YDR132C (Uncharacterized protein YDR132C) in Saccharomyces cerevisiae [Q03900]

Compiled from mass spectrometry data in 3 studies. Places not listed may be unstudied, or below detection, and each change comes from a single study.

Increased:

  whole-cell homogenate of Saccharomyces cerevisiae (strain SSY122) cells grown in SCD medium | 2 ug/ml tunicamycin (3 h) vs untreated | quantified only in tunicamycin (n=3)
  Saccharomyces cerevisiae cells | strain YSy764 vs wild-type BY4741, both in SCG medium | 1.7× (n=3)

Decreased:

  Saccharomyces cerevisiae chemostat cultures at dilution rate 0.2 per hour | nitrogen limitation (C/N 30) vs carbon limitation | 1.5× (n=2)
  Saccharomyces cerevisiae chemostat cultures at dilution rate 0.2 per hour | nitrogen limitation (C/N 50) vs carbon limitation | 1.5× (n=2)